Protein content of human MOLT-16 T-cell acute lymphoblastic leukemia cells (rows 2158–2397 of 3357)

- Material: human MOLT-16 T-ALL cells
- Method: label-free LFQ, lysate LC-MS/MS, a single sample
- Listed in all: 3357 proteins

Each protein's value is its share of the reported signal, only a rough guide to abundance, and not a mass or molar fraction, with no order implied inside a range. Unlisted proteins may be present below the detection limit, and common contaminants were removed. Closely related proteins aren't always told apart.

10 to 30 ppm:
gene,name
ACAP2,"Arf-GAP with coiled-coil, ANK repeat and PH domain-containing protein 2"
ACSF3,"Malonate--CoA ligase ACSF3, mitochondrial"
ACTR1B,Beta-centractin
ADA2,Adenosine deaminase 2
AKAP8,A-kinase anchor protein 8
AMPD2,AMP deaminase 2
AP2S1,AP-2 complex subunit sigma
APOBEC3C,DNA dC->dU-editing enzyme APOBEC-3C
ARFGAP1,ADP-ribosylation factor GTPase-activating protein 1
ARFGEF1,Brefeldin A-inhibited guanine nucleotide-exchange protein 1
ARHGAP30/ARHGAP32/ARHGAP31,Rho GTPase-activating protein 30
ARL3,ADP-ribosylation factor-like protein 3
ARL6IP4,ADP-ribosylation factor-like protein 6-interacting protein 4
ASMTL,Probable bifunctional dTTP/UTP pyrophosphatase/methyltransferase protein
ATAD1,Outer mitochondrial transmembrane helix translocase
ATG4B,Cysteine protease ATG4B
BCL7A/BCL7B,B-cell CLL/lymphoma 7 protein family member A
BMS1,Ribosome biogenesis protein BMS1 homolog
BOD1L1/BOD1,Biorientation of chromosomes in cell division protein 1-like 1
BRCC3,Lys-63-specific deubiquitinase BRCC36
CCDC25,Coiled-coil domain-containing protein 25
CD84,SLAM family member 5
CDK9,Cyclin-dependent kinase 9
CEP55,Centrosomal protein of 55 kDa
CHAF1A,Chromatin assembly factor 1 subunit A
CHCHD4,Mitochondrial intermembrane space import and assembly protein 40
CHD3,Chromodomain-helicase-DNA-binding protein 3
CHRAC1,Chromatin accessibility complex protein 1
CLPB,Mitochondrial disaggregase
CMTR1,Cap-specific mRNA (nucleoside-2'-O-)-methyltransferase 1
CNOT3,CCR4-NOT transcription complex subunit 3
COASY,Bifunctional coenzyme A synthase
COPS7B,COP9 signalosome complex subunit 7b
CORO1B,Coronin-1B
CRYBG1,Beta/gamma crystallin domain-containing protein 1
DAXX,Death domain-associated protein 6
DCP1A,mRNA-decapping enzyme 1A
DCTD,Deoxycytidylate deaminase
DCUN1D1,DCN1-like protein 1
DCUN1D5,DCN1-like protein 5
DDI2/DDI1,Protein DDI1 homolog 2
DDRGK1,DDRGK domain-containing protein 1
DDX41,Probable ATP-dependent RNA helicase DDX41
DDX51,ATP-dependent RNA helicase DDX51
DDX52,Probable ATP-dependent RNA helicase DDX52
DDX56,Probable ATP-dependent RNA helicase DDX56
DHPS,Deoxyhypusine synthase
DHRS7,Dehydrogenase/reductase SDR family member 7
DHX16,Pre-mRNA-splicing factor ATP-dependent RNA helicase DHX16
DHX38,Pre-mRNA-splicing factor ATP-dependent RNA helicase PRP16
DNAAF10,Dynein axonemal assembly factor 10
DNAAF5,Dynein axonemal assembly factor 5
DNTTIP2,Deoxynucleotidyltransferase terminal-interacting protein 2
DOK2,Docking protein 2
DPF2/DPF1/KAT6B,Zinc finger protein ubi-d4
DTX3L,E3 ubiquitin-protein ligase DTX3L
DYNLT1,Dynein light chain Tctex-type 1
ECI1,"Enoyl-CoA delta isomerase 1, mitochondrial"
EDC3,Enhancer of mRNA-decapping protein 3
EFL1,Elongation factor-like GTPase 1
EIF1AD,Probable RNA-binding protein EIF1AD
EIF2B2,Translation initiation factor eIF2B subunit beta
EMC1,ER membrane protein complex subunit 1
ENOPH1,Enolase-phosphatase E1
ESF1,ESF1 homolog
ETS1/ETS2,Protein C-ets-1
EXOC4,Exocyst complex component 4
EXOSC1,Exosome complex component CSL4
EXOSC2,Exosome complex component RRP4
EXOSC8,Exosome complex component RRP43
FAF2,FAS-associated factor 2
FAM114A2,Protein FAM114A2
FANCD2,Fanconi anemia group D2 protein
FAR1,Fatty acyl-CoA reductase 1
FECH,"Ferrochelatase, mitochondrial"
FHIP2A,FHF complex subunit HOOK interacting protein 2A
FKBP2,Peptidyl-prolyl cis-trans isomerase FKBP2
FLYWCH2/FLYWCH1,FLYWCH family member 2
FXR2,RNA-binding protein FXR2
GABPA,GA-binding protein alpha chain
GBP1/GBP2,Guanylate-binding protein 1
GCSH,"Glycine cleavage system H protein, mitochondrial"
GMFB,Glia maturation factor beta
GNA13,Guanine nucleotide-binding protein subunit alpha-13
GNL1,Guanine nucleotide-binding protein-like 1
GOLGB1,Golgin subfamily B member 1
GUK1,Guanylate kinase
HAGH,"Hydroxyacylglutathione hydrolase, mitochondrial"
HDHD2,Haloacid dehalogenase-like hydrolase domain-containing protein 2
HEXA,Beta-hexosaminidase subunit alpha
HIBADH,"3-hydroxyisobutyrate dehydrogenase, mitochondrial"
HIBCH,"3-hydroxyisobutyryl-CoA hydrolase, mitochondrial"
HIP1R,Huntingtin-interacting protein 1-related protein
HLTF,Helicase-like transcription factor
HMBS,Porphobilinogen deaminase
HSDL1,Inactive hydroxysteroid dehydrogenase-like protein 1
HYPK,Huntingtin-interacting protein K
ILVBL,2-hydroxyacyl-CoA lyase 2
IMP3,U3 small nucleolar ribonucleoprotein protein IMP3
INCENP,Inner centromere protein
INTS9,Integrator complex subunit 9
ISG15,Ubiquitin-like protein ISG15
ISY1,Pre-mRNA-splicing factor ISY1 homolog
IWS1,Protein IWS1 homolog
KEAP1,Kelch-like ECH-associated protein 1
KGD4,Alpha-ketoglutarate dehydrogenase component 4
LAMTOR5,Ragulator complex protein LAMTOR5
LUC7L,Putative RNA-binding protein Luc7-like 1
MAN2B1,Lysosomal alpha-mannosidase
MAP2K3,Dual specificity mitogen-activated protein kinase kinase 3
MAPK3/MAPK4/MAPK6,Mitogen-activated protein kinase 3
MAPKAPK2,MAP kinase-activated protein kinase 2
MAZ,Myc-associated zinc finger protein
MBOAT7,Membrane-bound acylglycerophosphatidylinositol O-acyltransferase MBOAT7
MGMT,Methylated-DNA--protein-cysteine methyltransferase
MOB3A,MOB kinase activator 3A
MOGS,Mannosyl-oligosaccharide glucosidase
MPDU1,Mannose-P-dolichol utilization defect 1 protein
MPG,DNA-3-methyladenine glycosylase
MPHOSPH10,U3 small nucleolar ribonucleoprotein protein MPP10
MRPL11,Large ribosomal subunit protein uL11m
MRPL13,Large ribosomal subunit protein uL13m
MRPL14,Large ribosomal subunit protein uL14m
MRPL16,Large ribosomal subunit protein uL16m
MRPL24,Large ribosomal subunit protein uL24m
MRPL3,Large ribosomal subunit protein uL3m
MRPL49,Large ribosomal subunit protein mL49
MRPS17,Small ribosomal subunit protein uS17m
MRPS34,Small ribosomal subunit protein mS34
MRPS35,Small ribosomal subunit protein mS35
MRPS9,Small ribosomal subunit protein uS9m
MSI2,RNA-binding protein Musashi homolog 2
MTX1,Metaxin-1
MTX2,Metaxin-2
NACC1,Nucleus accumbens-associated protein 1
NAGK,N-acetyl-D-glucosamine kinase
NBN,Nibrin
NCAPD3,Condensin-2 complex subunit D3
NDUFA13,NADH dehydrogenase [ubiquinone] 1 alpha subcomplex subunit 13
NDUFB4,NADH dehydrogenase [ubiquinone] 1 beta subcomplex subunit 4
NDUFS6,"NADH dehydrogenase [ubiquinone] iron-sulfur protein 6, mitochondrial"
NDUFV3,"NADH dehydrogenase [ubiquinone] flavoprotein 3, mitochondrial"
NELFCD,Negative elongation factor C/D
NELFE,Negative elongation factor E
NMD3,60S ribosomal export protein NMD3
NOC3L,Nucleolar complex protein 3 homolog
NOC4L,Nucleolar complex protein 4 homolog
NOL11,Nucleolar protein 11
NOL7,U3 small nucleolar RNA-associated protein NOL7
NUDCD2,NudC domain-containing protein 2
OSBPL11,Oxysterol-binding protein-related protein 11
PCYT1A/PCYT1B,Choline-phosphate cytidylyltransferase A
PDPR,"Pyruvate dehydrogenase phosphatase regulatory subunit, mitochondrial"
PDXP,Chronophin
PHF14,PHD finger protein 14
PIK3R1/PIK3R3,Phosphatidylinositol 3-kinase regulatory subunit alpha
POLR2G,DNA-directed RNA polymerase II subunit RPB7
POLR2K,"DNA-directed RNA polymerases I, II, and III subunit RPABC4"
POP1,Ribonucleases P/MRP protein subunit POP1
PPAN,Suppressor of SWI4 1 homolog
PPIE,Peptidyl-prolyl cis-trans isomerase E
PPM1A,Protein phosphatase 1A
PPM1B,Protein phosphatase 1B
PPP1R2/PPP1R2B,Protein phosphatase inhibitor 2
PRKAA1,5'-AMP-activated protein kinase catalytic subunit alpha-1
PRKCA/PRKCG,Protein kinase C alpha type
PRRC1,Protein PRRC1
PSMB10,Proteasome subunit beta type-10
PUS1,Pseudouridylate synthase 1 homolog
PUS7,Pseudouridylate synthase 7 homolog
QRICH1,Transcriptional regulator QRICH1
RAB35,Ras-related protein Rab-35
RAB8B/RAB15,Ras-related protein Rab-8B
RABGGTA,Geranylgeranyl transferase type-2 subunit alpha
RBM27,RNA-binding protein 27
RBMX2,"RNA-binding motif protein, X-linked 2"
RBPJ,Recombining binding protein suppressor of hairless
RHEB,GTP-binding protein Rheb
RHOH,Rho-related GTP-binding protein RhoH
RNMT,mRNA cap guanine-N(7) methyltransferase
ROCK1,Rho-associated protein kinase 1
RRP12,RRP12-like protein
RRP7A/RRP7BP,Ribosomal RNA-processing protein 7 homolog A
RUFY1/RUFY2,RUN and FYVE domain-containing protein 1
SAP30BP,SAP30-binding protein
SBDS,Ribosome maturation protein SBDS
SCAMP2,Secretory carrier-associated membrane protein 2
SCYL1,N-terminal kinase-like protein
SEC24B,Protein transport protein Sec24B
SETD3,Actin-histidine N-methyltransferase
SH3GLB1,Endophilin-B1
SLC1A4,Neutral amino acid transporter A
SLC25A20,Mitochondrial carnitine/acylcarnitine carrier protein
SLC7A1/SLC7A2,High affinity cationic amino acid transporter 1
SNAP29,Synaptosomal-associated protein 29
SOAT1,Sterol O-acyltransferase 1
SP1,Transcription factor Sp1
SPTLC1,Serine palmitoyltransferase 1
SQSTM1,Sequestosome-1
SRP19,Signal recognition particle 19 kDa protein
STAMBP,STAM-binding protein
STK24,Serine/threonine-protein kinase 24
SUGP2,SURP and G-patch domain-containing protein 2
SUPT4H1,Transcription elongation factor SPT4
SZRD1,SUZ RNA-binding domain-containing
TAP1,Antigen peptide transporter 1
TERF2,Telomeric repeat-binding factor 2
TFCP2,Alpha-globin transcription factor CP2
TIGAR,"Fructose-2,6-bisphosphatase TIGAR"
TIMM10,Mitochondrial import inner membrane translocase subunit Tim10
TKFC,Triokinase/FMN cyclase
TLE3/TLE2,Transducin-like enhancer protein 3
TMED5,Transmembrane emp24 domain-containing protein 5
TMX3,Protein disulfide-isomerase TMX3
TNPO2,Transportin-2
TOE1,Target of EGR1 protein 1
TPP1,Tripeptidyl-peptidase 1
TRRAP,Transformation/transcription domain-associated protein
TUBGCP3,Gamma-tubulin complex component 3
TXN2,"Thioredoxin, mitochondrial"
TXNDC9,Thioredoxin domain-containing protein 9
UBASH3A,Ubiquitin-associated and SH3 domain-containing protein A
UBE2E3,Ubiquitin-conjugating enzyme E2 E3
UBL5,Ubiquitin-like protein 5
UBP1,Upstream-binding protein 1
UBXN7,UBX domain-containing protein 7
UGDH,UDP-glucose 6-dehydrogenase
UPF2,Regulator of nonsense transcripts 2
UTP15,U3 small nucleolar RNA-associated protein 15 homolog
UTP4,U3 small nucleolar RNA-associated protein 4 homolog
VPS36,Vacuolar protein-sorting-associated protein 36
WAPL,Wings apart-like protein homolog
WDR33,pre-mRNA 3' end processing protein WDR33
WDR55,WD repeat-containing protein 55
WDR76,WD repeat-containing protein 76
YTHDC1,YTH domain-containing protein 1
ZCCHC8,Zinc finger CCHC domain-containing protein 8
ZNF330,Zinc finger protein 330
ZNF598,E3 ubiquitin-protein ligase ZNF598
ZNRD2,Protein ZNRD2